3-methylcrotonyl-CoA carboxylase (TCDM_09736) in Trypanosoma cruzi

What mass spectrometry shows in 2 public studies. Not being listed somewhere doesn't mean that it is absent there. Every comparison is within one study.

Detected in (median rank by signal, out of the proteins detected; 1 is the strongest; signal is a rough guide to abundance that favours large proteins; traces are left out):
• cultured cells — #1400 of 3400 (2 studies, 870 to 1900)
• cultured cells (Trypanosoma cruzi with Rattus norvegicus) — #1400 of 3100 (1 study)

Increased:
• metacyclic trypomastigotes vs epimastigotes [Trypanosoma cruzi Sylvio X10 metacyclic trypomastigotes purified from culture vs Trypanosoma cruzi Sylvio X10 epimastigotes from axenic culture]: 1.7x (n=4)